Title: Felis catus RPL17 (Large ribosomal subunit protein uL22)

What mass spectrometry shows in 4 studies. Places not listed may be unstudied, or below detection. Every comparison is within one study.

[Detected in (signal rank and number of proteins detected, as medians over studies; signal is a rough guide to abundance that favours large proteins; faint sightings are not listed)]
  oocytes; rank 600 of 3200 (1 study)
  connective tissue; rank 820 of 1800 (1 study)
  blood serum; rank 820 of 1600 (1 study)
  renal medulla; rank 1000 of 2400 (1 study)
  skeletal muscle; rank 970 of 2100 (1 study)
  renal cortex; rank 1100 of 2600 (1 study)